GLOD5 Glyoxalase domain-containing protein 5 in Homo sapiens

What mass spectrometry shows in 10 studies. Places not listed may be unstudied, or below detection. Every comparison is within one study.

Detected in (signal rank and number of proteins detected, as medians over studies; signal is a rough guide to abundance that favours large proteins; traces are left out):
jejunal enterocytes — #2300 of 6200 (1 study)
jejunal mucosa — #2600 of 6400 (1 study)
kidney tubules — #2900 of 5000 (1 study)
kidney cortex — #3200 of 6200 (1 study)
primary hepatocytes — #3500 of 5400 (2 studies, 3100 to 3800)
kidney tubulointerstitium — #3900 of 6800 (1 study)
kidney — #3600 of 5400 (2 studies, 3000 to 4200)
ovarian tumor — #5700 of 8900 (1 study)
colorectal tumor — #6900 of 10000 (1 study)